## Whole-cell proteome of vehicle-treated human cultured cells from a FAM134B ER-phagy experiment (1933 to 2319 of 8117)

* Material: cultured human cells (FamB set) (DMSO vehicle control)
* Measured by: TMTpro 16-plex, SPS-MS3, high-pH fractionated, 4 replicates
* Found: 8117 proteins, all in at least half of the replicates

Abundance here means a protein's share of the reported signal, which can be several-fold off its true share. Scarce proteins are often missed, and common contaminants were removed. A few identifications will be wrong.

Gamma-tubulin complex component 3 (TUBGCP3): 0.015%; LIM and senescent cell antigen-like-containing domain protein 1 (LIMS1): 0.015%; Proteasome subunit alpha type-3 (PSMA3): 0.015%; General transcription factor IIE subunit 1 (GTF2E1): 0.015%; Large proline-rich protein BAG6 (BAG6): 0.015%; Syntaxin-binding protein 1 (STXBP1): 0.014%; Myeloid-derived growth factor (MYDGF): 0.014%; Arf-GAP with SH3 domain, ANK repeat and PH domain-containing protein 1 (ASAP1): 0.014%; Transcription factor 20 (TCF20): 0.014%; Mitochondrial ribonuclease P catalytic subunit (PRORP): 0.014%; Histone-lysine N-methyltransferase SETD2 (SETD2): 0.014%; Small nuclear ribonucleoprotein-associated proteins B and B' (SNRPB): 0.014%; Mitofusin-1 (MFN1): 0.014%; Large ribosomal subunit protein uL15m (MRPL15): 0.014%; Thioredoxin-related transmembrane protein 1 (TMX1): 0.014%; Forkhead box protein K1 (FOXK1): 0.014%; Serine/threonine-protein phosphatase 4 regulatory subunit 2 (PPP4R2): 0.014%; Succinate--CoA ligase [ADP/GDP-forming] subunit alpha, mitochondrial (SUCLG1): 0.014%; Carboxypeptidase A4 (CPA4): 0.014%; Adenylyl cyclase-associated protein 2 (CAP2): 0.014%.
Mitochondrial genome maintenance exonuclease 1 (MGME1): 0.014%; Ribosomal RNA small subunit methyltransferase NEP1 (EMG1): 0.014%; Very-long-chain enoyl-CoA reductase (TECR): 0.014%; OCIA domain-containing protein 2 (OCIAD2): 0.014%; Ras-related protein Rap-2b (RAP2B): 0.014%; Coatomer subunit gamma-2 (COPG2): 0.014%; Inositol monophosphatase 1 (IMPA1): 0.014%; RNA polymerase-associated protein RTF1 homolog (RTF1): 0.014%; Secernin-1 (SCRN1): 0.014%; Peroxiredoxin-2 (PRDX2): 0.014%; Cytokine-like nuclear factor N-PAC (GLYR1): 0.014%; Zinc finger Ran-binding domain-containing protein 2 (ZRANB2): 0.014%; Proteasome subunit beta type-2 (PSMB2): 0.014%; Negative elongation factor C/D (NELFCD): 0.014%; Surfeit locus protein 6 (SURF6): 0.014%; Chromobox protein homolog 2 (CBX2): 0.014%; Elongation factor-like GTPase 1 (EFL1): 0.014%; DnaJ homolog subfamily B member 11 (DNAJB11): 0.014%; RelA-associated inhibitor (PPP1R13L): 0.014%; Integrator complex assembly factor BRAT1 (BRAT1): 0.014%.
Small ribosomal subunit protein eS25 (RPS25): 0.014%; Proton-coupled zinc antiporter SLC30A1 (SLC30A1): 0.014%; Nicotinamide N-methyltransferase (NNMT): 0.014%; 5'-3' exoribonuclease 1 (XRN1): 0.014%; Eukaryotic translation initiation factor 4E (EIF4E): 0.014%; CD109 antigen (CD109): 0.014%; Prostaglandin F2 receptor negative regulator (PTGFRN): 0.014%; Rabankyrin-5 (ANKFY1): 0.014%; Mismatch repair endonuclease PMS2 (PMS2): 0.014%; Adenylosuccinate synthetase isozyme 2 (ADSS2): 0.014%; AT-rich interactive domain-containing protein 4B (ARID4B): 0.014%; N-acetylglucosamine-6-sulfatase (GNS): 0.014%; ATPase family AAA domain-containing protein 5 (ATAD5): 0.014%; Telomeric repeat-binding factor 2 (TERF2): 0.014%; Translation initiation factor IF-2, mitochondrial (MTIF2): 0.014%; RNA-binding protein 3 (RBM3): 0.014%; CCA tRNA nucleotidyltransferase 1, mitochondrial (TRNT1): 0.014%; Calcium/calmodulin-dependent protein kinase type II subunit delta (CAMK2D): 0.014%; Amyloid-beta precursor protein (APP): 0.014%; Thioredoxin-dependent peroxide reductase, mitochondrial (PRDX3): 0.014%.
Core histone macro-H2A.2 (MACROH2A2): 0.014%; SR-related and CTD-associated factor 8 (SCAF8): 0.014%; Protein phosphatase 3 catalytic subunit alpha (PPP3CA): 0.014%; Vacuolar protein sorting-associated protein 33A (VPS33A): 0.014%; Thioredoxin-related transmembrane protein 2 (TMX2): 0.014%; PHD finger protein 6 (PHF6): 0.014%; TRPM8 channel-associated factor 1 (TCAF1): 0.014%; U5 small nuclear ribonucleoprotein 40 kDa protein (SNRNP40): 0.014%; Serine/threonine-protein kinase PAK 4 (PAK4): 0.014%; Oxysterol-binding protein-related protein 8 (OSBPL8): 0.014%; 3-mercaptopyruvate sulfurtransferase (MPST): 0.014%; Protein-L-isoaspartate(D-aspartate) O-methyltransferase (PCMT1): 0.014%; Prosaposin (PSAP): 0.014%; Nucleolar protein 9 (NOP9): 0.014%; Polynucleotide 5'-hydroxyl-kinase NOL9 (NOL9): 0.014%; Transcription initiation factor IIE subunit beta (GTF2E2): 0.014%; Striatin (STRN): 0.014%; ADP-ribosylation factor-binding protein GGA1 (GGA1): 0.014%; Signal transducing adapter molecule 1 (STAM): 0.014%; RNA-binding protein EWS (EWSR1): 0.014%.
Double-stranded RNA-binding protein Staufen homolog 2 (STAU2): 0.014%; Ubiquilin-1 (UBQLN1): 0.014%; Zinc finger protein 384 (ZNF384): 0.014%; RING-type E3 ubiquitin-protein ligase PPIL2 (PPIL2): 0.014%; Protein FAM98B (FAM98B): 0.014%; Putative RNA-binding protein Luc7-like 1 (LUC7L): 0.014%; Aldo-keto reductase family 1 member B1 (AKR1B1): 0.014%; Mediator of RNA polymerase II transcription subunit 24 (MED24): 0.014%; Protein sidekick-2 (SDK2): 0.014%; Enoyl-CoA delta isomerase 2 (ECI2): 0.014%; Something about silencing protein 10 (UTP3): 0.014%; Twinfilin-2 (TWF2): 0.014%; Protein transport protein Sec23B (SEC23B): 0.014%; Deoxyuridine 5'-triphosphate nucleotidohydrolase, mitochondrial (DUT): 0.014%; SH3 domain-binding protein 4 (SH3BP4): 0.014%; Tyrosine-protein kinase receptor UFO (AXL): 0.014%; Sterol O-acyltransferase 1 (SOAT1): 0.014%; V-type proton ATPase subunit H (ATP6V1H): 0.014%; Diphosphomevalonate decarboxylase (MVD): 0.014%; Transcriptional repressor protein YY1 (YY1): 0.014%.
NPC intracellular cholesterol transporter 2 (NPC2): 0.014%; Pyridoxal-dependent decarboxylase domain-containing protein 1 (PDXDC1): 0.014%; Protein arginine methyltransferase NDUFAF7, mitochondrial (NDUFAF7): 0.014%; Methionine aminopeptidase 2 (METAP2): 0.014%; Endoplasmic reticulum resident protein 44 (ERP44): 0.014%; Histone-lysine N-methyltransferase 2D (KMT2D): 0.014%; Signal-induced proliferation-associated protein 1 (SIPA1): 0.014%; Ras GTPase-activating protein nGAP (RASAL2): 0.014%; Small ribosomal subunit protein uS15m (MRPS15): 0.014%; RNA-binding protein 8A (RBM8A): 0.014%; Protein IWS1 homolog (IWS1): 0.014%; Ras-related protein Rab-8A (RAB8A): 0.014%; WAS protein family homolog 2 (WASH2P): 0.014%; Retinoid-inducible serine carboxypeptidase (SCPEP1): 0.014%; Cytochrome c oxidase subunit 5B, mitochondrial (COX5B): 0.014%; Histone-lysine N-methyltransferase EHMT2 (EHMT2): 0.014%; Small ribosomal subunit protein uS7m (MRPS7): 0.014%; Large ribosomal subunit protein uL13m (MRPL13): 0.014%; Transcriptional activator protein Pur-alpha (PURA): 0.014%; Intraflagellar transport protein 74 homolog (IFT74): 0.014%.
Kinetochore protein Spc24 (SPC24): 0.014%; Guanine nucleotide-binding protein-like 3-like protein (GNL3L): 0.014%; A-kinase anchor protein 8-like (AKAP8L): 0.014%; Signal recognition particle 19 kDa protein (SRP19): 0.014%; ATP-binding cassette sub-family F member 3 (ABCF3): 0.014%; DnaJ homolog subfamily B member 5 (DNAJB5): 0.014%; E3 ubiquitin-protein ligase MYCBP2 (MYCBP2): 0.014%; Large ribosomal subunit protein eL42 (RPL36A): 0.014%; GDP-L-fucose synthase (GFUS): 0.014%; Golgi resident protein GCP60 (ACBD3): 0.014%; Casein kinase II subunit beta (CSNK2B): 0.014%; Lysosomal alpha-glucosidase (GAA): 0.013%; Inhibitor of nuclear factor kappa-B kinase-interacting protein (IKBIP): 0.013%; Mediator of RNA polymerase II transcription subunit 14 (MED14): 0.013%; Anaphase-promoting complex subunit 5 (ANAPC5): 0.013%; SURP and G-patch domain-containing protein 1 (SUGP1): 0.013%; Histone H2B type 2-E (H2BC21): 0.013%; Sulfhydryl oxidase 2 (QSOX2): 0.013%; Laminin subunit beta-1 (LAMB1): 0.013%; Translation factor GUF1, mitochondrial (GUF1): 0.013%.
RAC-alpha serine/threonine-protein kinase (AKT1): 0.013%; Acidic leucine-rich nuclear phosphoprotein 32 family member E (ANP32E): 0.013%; Glutamate-rich WD repeat-containing protein 1 (GRWD1): 0.013%; Acidic leucine-rich nuclear phosphoprotein 32 family member B (ANP32B): 0.013%; FAST kinase domain-containing protein 1, mitochondrial (FASTKD1): 0.013%; Regulation of nuclear pre-mRNA domain-containing protein 2 (RPRD2): 0.013%; Transcription initiation factor TFIID subunit 6 (TAF6): 0.013%; Cytoplasmic 60S subunit biogenesis factor ZNF622 (ZNF622): 0.013%; Large ribosomal subunit protein mL49 (MRPL49): 0.013%; Protein HEXIM1 (HEXIM1): 0.013%; Charged multivesicular body protein 4b (CHMP4B): 0.013%; Disintegrin and metalloproteinase domain-containing protein 10 (ADAM10): 0.013%; Ras-related protein Rab-2B (RAB2B): 0.013%; Wolframin (WFS1): 0.013%; Origin recognition complex subunit 3 (ORC3): 0.013%; Ubiquitin-conjugating enzyme E2 S (UBE2S): 0.013%; DNA-directed RNA polymerase II subunit RPB3 (POLR2C): 0.013%; TBC1 domain family member 4 (TBC1D4): 0.013%; BOS complex subunit NCLN (NCLN): 0.013%; Glucosamine-6-phosphate deaminase 1 (GNPDA1): 0.013%.
Large ribosomal subunit protein eL29 (RPL29): 0.013%; Lactoylglutathione lyase (GLO1): 0.013%; YTH domain-containing protein 1 (YTHDC1): 0.013%; Coiled-coil domain-containing protein 6 (CCDC6): 0.013%; Calcineurin subunit B type 1 (PPP3R1): 0.013%; Glutathione S-transferase kappa 1 (GSTK1): 0.013%; Tyrosine-protein kinase Yes (YES1): 0.013%; Mitochondrial dicarboxylate carrier (SLC25A10): 0.013%; cAMP-dependent protein kinase type I-alpha regulatory subunit (PRKAR1A): 0.013%; NEDD4-like E3 ubiquitin-protein ligase WWP2 (WWP2): 0.013%; Ubiquitin-conjugating enzyme E2 K (UBE2K): 0.013%; Protein transport protein Sec24B (SEC24B): 0.013%; Cell division cycle protein 20 homolog (CDC20): 0.013%; Nuclear autoantigen Sp-100 (SP100): 0.013%; Melanoma-associated antigen D1 (MAGED1): 0.013%; Protein TFG (TFG): 0.013%; DNA repair endonuclease XPF (ERCC4): 0.013%; Electrogenic aspartate/glutamate antiporter SLC25A12, mitochondrial (SLC25A12): 0.013%; Thymidylate kinase (DTYMK): 0.013%; Guanine nucleotide-binding protein subunit alpha-11 (GNA11): 0.013%.
Phosphoribosyl pyrophosphate synthase-associated protein 1 (PRPSAP1): 0.013%; Ras GTPase-activating protein 4 (RASA4): 0.013%; Lysosomal acid glucosylceramidase (GBA1): 0.013%; 26S proteasome non-ATPase regulatory subunit 8 (PSMD8): 0.013%; Iron-sulfur clusters transporter ABCB7, mitochondrial (ABCB7): 0.013%; Cytosolic 5'-nucleotidase 3A (NT5C3A): 0.013%; Calcium uptake protein 1, mitochondrial (MICU1): 0.013%; Mortality factor 4-like protein 1 (MORF4L1): 0.013%; Reticulon-3 (RTN3): 0.013%; Lipid droplet-regulating VLDL assembly factor AUP1 (AUP1): 0.013%; Phosphatidylinositol transfer protein alpha isoform (PITPNA): 0.013%; Peroxisomal acyl-coenzyme A oxidase 1 (ACOX1): 0.013%; S-methyl-5'-thioadenosine phosphorylase (MTAP): 0.013%; Disco-interacting protein 2 homolog B (DIP2B): 0.013%; Transcription regulator protein BACH1 (BACH1): 0.013%; Lysine-rich nucleolar protein 1 (KNOP1): 0.013%; CCR4-NOT transcription complex subunit 10 (CNOT10): 0.013%; Trinucleotide repeat-containing gene 6B protein (TNRC6B): 0.013%; Cyclin-T1 (CCNT1): 0.013%; CCR4-NOT transcription complex subunit 3 (CNOT3): 0.013%.
Synaptosomal-associated protein 23 (SNAP23): 0.013%; Delta(14)-sterol reductase LBR (LBR): 0.013%; Serine/threonine-protein phosphatase 2A 56 kDa regulatory subunit delta isoform (PPP2R5D): 0.013%; Ribosome biogenesis protein NOP53 (NOP53): 0.013%; Calpain small subunit 1 (CAPNS1): 0.013%; E3 ubiquitin-protein ligase ZNF598 (ZNF598): 0.013%; Adapter molecule crk (CRK): 0.013%; U6 snRNA-associated Sm-like protein LSm2 (LSM2): 0.013%; SRA stem-loop-interacting RNA-binding protein, mitochondrial (SLIRP): 0.013%; Superkiller complex protein 2 (SKIC2): 0.013%; RNA polymerase II-associated protein 1 (RPAP1): 0.013%; Ephrin type-B receptor 2 (EPHB2): 0.013%; Nuclear receptor coactivator 5 (NCOA5): 0.013%; Tyrosine-protein kinase JAK1 (JAK1): 0.013%; Probable helicase senataxin (SETX): 0.013%; MICAL-like protein 1 (MICALL1): 0.013%; Medium-chain acyl-CoA ligase ACSF2, mitochondrial (ACSF2): 0.013%; Lysophospholipid acyltransferase 5 (LPCAT3): 0.013%; Protein 4.1 (EPB41): 0.013%; Queuosine 5'-phosphate N-glycosylase/hydrolase (QNG1): 0.013%.
Squalene monooxygenase (SQLE): 0.013%; WD repeat-containing protein 70 (WDR70): 0.013%; Proteasome subunit alpha type-2 (PSMA2): 0.013%; Conserved oligomeric Golgi complex subunit 1 (COG1): 0.013%; Cleavage and polyadenylation specificity factor subunit 5 (NUDT21): 0.013%; Nuclear pore membrane glycoprotein 210 (NUP210): 0.013%; Small ribosomal subunit protein mS25 (MRPS25): 0.013%; Microtubule-associated tumor suppressor 1 (MTUS1): 0.013%; LRP chaperone MESD (MESD): 0.013%; Protein kinase C delta type (PRKCD): 0.013%; Chromosome transmission fidelity protein 18 homolog (CHTF18): 0.013%; Small ribosomal subunit protein eS26 (RPS26): 0.013%; Sorcin (SRI): 0.013%; Vacuolar protein sorting-associated protein 18 homolog (VPS18): 0.013%; H/ACA ribonucleoprotein complex subunit 1 (GAR1): 0.013%; General transcription factor IIH subunit 1 (GTF2H1): 0.013%; THO complex subunit 6 (THOC6): 0.013%; RRP15-like protein (RRP15): 0.013%; Mitochondrial potassium channel (CCDC51): 0.013%; Density-regulated protein (DENR): 0.013%.
Mitochondrial inner membrane m-AAA protease component paraplegin (SPG7): 0.013%; Basement membrane-specific heparan sulfate proteoglycan core protein (HSPG2): 0.013%; Putative E3 ubiquitin-protein ligase UBR7 (UBR7): 0.013%; Glutamate--cysteine ligase catalytic subunit (GCLC): 0.013%; Chromatin assembly factor 1 subunit B (CHAF1B): 0.013%; Separin (ESPL1): 0.013%; Myc box-dependent-interacting protein 1 (BIN1): 0.013%; Serine/threonine-protein kinase 10 (STK10): 0.013%; RNA exonuclease 4 (REXO4): 0.013%; Prolyl 4-hydroxylase subunit alpha-1 (P4HA1): 0.013%; Ubiquitin carboxyl-terminal hydrolase 42 (USP42): 0.013%; Probable ATP-dependent RNA helicase DDX28 (DDX28): 0.013%; Serine/threonine-protein kinase VRK2 (VRK2): 0.013%; Clathrin light chain A (CLTA): 0.013%; Small ribosomal subunit protein mS26 (MRPS26): 0.013%; Serine palmitoyltransferase 1 (SPTLC1): 0.013%; Small kinetochore-associated protein (KNSTRN): 0.013%; Zinc finger protein ubi-d4 (DPF2): 0.013%; Growth hormone-inducible transmembrane protein (GHITM): 0.013%; Ankyrin repeat and LEM domain-containing protein 2 (ANKLE2): 0.013%.
Bromodomain-containing protein 7 (BRD7): 0.013%; Putative phospholipase B-like 2 (PLBD2): 0.013%; Beta-hexosaminidase subunit beta (HEXB): 0.013%; Exosome complex component RRP45 (EXOSC9): 0.013%; NEDD8-activating enzyme E1 catalytic subunit (UBA3): 0.013%; Elongator complex protein 3 (ELP3): 0.013%; Clusterin (CLU): 0.013%; AP2-associated protein kinase 1 (AAK1): 0.013%; Tensin-1 (TNS1): 0.013%; Serine/threonine-protein kinase PAK 1 (PAK1): 0.013%; Clathrin light chain B (CLTB): 0.013%; NADH-cytochrome b5 reductase 1 (CYB5R1): 0.013%; Negative elongation factor E (NELFE): 0.013%; OCIA domain-containing protein 1 (OCIAD1): 0.013%; Small ribosomal subunit protein bS1m (MRPS28): 0.013%; Aurora kinase B (AURKB): 0.013%; Katanin p60 ATPase-containing subunit A-like 1 (KATNAL1): 0.013%; CDK5 regulatory subunit-associated protein 2 (CDK5RAP2): 0.013%; G protein-regulated inducer of neurite outgrowth 1 (GPRIN1): 0.013%; Terminal uridylyltransferase 4 (TUT4): 0.013%.
Helicase SRCAP (SRCAP): 0.013%; Nuclear valosin-containing protein-like (NVL): 0.013%; Apolipoprotein L2 (APOL2): 0.013%; Activated RNA polymerase II transcriptional coactivator p15 (SUB1): 0.013%; Vascular endothelial zinc finger 1 (VEZF1): 0.013%; Rap guanine nucleotide exchange factor 6 (RAPGEF6): 0.013%; Large ribosomal subunit protein mL38 (MRPL38): 0.013%; Peptidyl-prolyl cis-trans isomerase E (PPIE): 0.013%; Protein arginine N-methyltransferase 3 (PRMT3): 0.013%; Synergin gamma (SYNRG): 0.013%; Armadillo repeat-containing protein 6 (ARMC6): 0.013%; Transcription initiation factor TFIID subunit 4 (TAF4): 0.013%; SLAIN motif-containing protein 2 (SLAIN2): 0.013%; UV excision repair protein RAD23 homolog A (RAD23A): 0.013%; Ribosomal RNA processing protein 36 homolog (RRP36): 0.013%; Leucine-rich repeat and WD repeat-containing protein 1 (LRWD1): 0.012%; Ubiquitin carboxyl-terminal hydrolase 3 (USP3): 0.012%; Developmentally-regulated GTP-binding protein 2 (DRG2): 0.012%; Coxsackievirus and adenovirus receptor (CXADR): 0.012%; Argininosuccinate lyase (ASL): 0.012%.
Serine/threonine-protein kinase MARK2 (MARK2): 0.012%; Membrane-bound acylglycerophosphatidylinositol O-acyltransferase MBOAT7 (MBOAT7): 0.012%; General transcription factor 3C polypeptide 5 (GTF3C5): 0.012%; Nuclear transport factor 2 (NUTF2): 0.012%; YTH domain-containing family protein 1 (YTHDF1): 0.012%; Metastasis-associated protein MTA1 (MTA1): 0.012%; Heat shock 70 kDa protein 13 (HSPA13): 0.012%; Transmembrane 9 superfamily member 4 (TM9SF4): 0.012%; Thioredoxin domain-containing protein 12 (TXNDC12): 0.012%; Zinc finger CCCH domain-containing protein 7B (ZC3H7B): 0.012%; Syntaxin-binding protein 4 (STXBP4): 0.012%; ATP-dependent RNA helicase DHX33 (DHX33): 0.012%; Ubiquitin carboxyl-terminal hydrolase 34 (USP34): 0.012%; Large ribosomal subunit protein mL62 (MRPL58): 0.012%; Cold-inducible RNA-binding protein (CIRBP): 0.012%; Serine protease FAM111A (FAM111A): 0.012%; Exocyst complex component 2 (EXOC2): 0.012%; Amphiphysin (AMPH): 0.012%; Prostaglandin E synthase 3 (PTGES3): 0.012%; Ras-related protein Rab-12 (RAB12): 0.012%.
Spermidine synthase (SRM): 0.012%; Guanine nucleotide-binding protein G(I)/G(S)/G(T) subunit beta-2 (GNB2): 0.012%; Transcription factor p65 (RELA): 0.012%; Eukaryotic translation initiation factor 6 (EIF6): 0.012%; Nitric oxide synthase-interacting protein (NOSIP): 0.012%; Probable U3 small nucleolar RNA-associated protein 11 (UTP11): 0.012%; Constitutive coactivator of peroxisome proliferator-activated receptor gamma (FAM120B): 0.012%; Centrin-2 (CETN2): 0.012%; Inactive tyrosine-protein kinase 7 (PTK7): 0.012%; Guanine nucleotide-binding protein G(s) subunit alpha isoforms XLas (GNAS): 0.012%; CCN family member 1 (CCN1): 0.012%; DnaJ homolog subfamily C member 1 (DNAJC1): 0.012%; NEDD8-activating enzyme E1 regulatory subunit (NAE1): 0.012%; Gamma-taxilin (TXLNG): 0.012%; Ran-binding protein 3 (RANBP3): 0.012%; Protein OS-9 (OS9): 0.012%; Phosphoinositide 3-kinase regulatory subunit 4 (PIK3R4): 0.012%; Nucleolar complex protein 4 homolog (NOC4L): 0.012%; Serine protease FAM111B (FAM111B): 0.012%; ATP-dependent RNA helicase DDX39A (DDX39A): 0.012%.
Exosome complex component RRP43 (EXOSC8): 0.012%; Protein PRRC1 (PRRC1): 0.012%; Heterogeneous nuclear ribonucleoprotein L-like (HNRNPLL): 0.012%; Deoxyribonuclease TATDN1 (TATDN1): 0.012%; Mitochondrial import inner membrane translocase subunit Tim21 (TIMM21): 0.012%; Lethal(2) giant larvae protein homolog 1 (LLGL1): 0.012%; Charged multivesicular body protein 1a (CHMP1A): 0.012%; Probable ATP-dependent RNA helicase DDX60-like (DDX60L): 0.012%; ADP-ribose pyrophosphatase, mitochondrial (NUDT9): 0.012%; Eukaryotic translation initiation factor 3 subunit K (EIF3K): 0.012%; Ubiquitin-like modifier-activating enzyme ATG7 (ATG7): 0.012%; Coiled-coil domain-containing protein 9B (CCDC9B): 0.012%; Protein KRI1 homolog (KRI1): 0.012%; General transcription and DNA repair factor IIH helicase/translocase subunit XPB (ERCC3): 0.012%; Exocyst complex component 3 (EXOC3): 0.012%; DNA polymerase delta subunit 3 (POLD3): 0.012%; Multidrug resistance-associated protein 1 (ABCC1): 0.012%; Quinone oxidoreductase (CRYZ): 0.012%; Coronin-7 (CORO7): 0.012%; Transcriptional repressor p66-alpha (GATAD2A): 0.012%.
Four and a half LIM domains protein 1 (FHL1): 0.012%; COMM domain-containing protein 4 (COMMD4): 0.012%; Polyhomeotic-like protein 2 (PHC2): 0.012%; HEAT repeat-containing protein 5B (HEATR5B): 0.012%; TBC1 domain family member 15 (TBC1D15): 0.012%; Rab GTPase-binding effector protein 1 (RABEP1): 0.012%; Transmembrane protein 43 (TMEM43): 0.012%; Dehydrogenase/reductase SDR family member 4 (DHRS4): 0.012%; Pre-mRNA 3'-end-processing factor FIP1 (FIP1L1): 0.012%; DNA-directed RNA polymerase III subunit RPC5 (POLR3E): 0.012%; Beta-hexosaminidase subunit alpha (HEXA): 0.012%; MARCKS-related protein (MARCKSL1): 0.012%; Cathepsin B (CTSB): 0.012%; Mitotic deacetylase-associated SANT domain protein (MIDEAS): 0.012%; Protein S100-A10 (S100A10): 0.012%; Eukaryotic translation initiation factor 1A, X-chromosomal (EIF1AX): 0.012%; RUN and FYVE domain-containing protein 2 (RUFY2): 0.012%; PDZ and LIM domain protein 1 (PDLIM1): 0.012%; Transcription initiation factor IIB (GTF2B): 0.012%; Serine/threonine-protein phosphatase 6 catalytic subunit (PPP6C): 0.012%.
Aurora kinase A (AURKA): 0.012%; DNA mismatch repair protein Msh3 (MSH3): 0.012%; Conserved oligomeric Golgi complex subunit 4 (COG4): 0.012%; NADH dehydrogenase [ubiquinone] 1 beta subcomplex subunit 11, mitochondrial (NDUFB11): 0.012%; Receptor expression-enhancing protein 5 (REEP5): 0.012%; Prothymosin alpha (PTMA): 0.012%; CDK-activating kinase assembly factor MAT1 (MNAT1): 0.012%.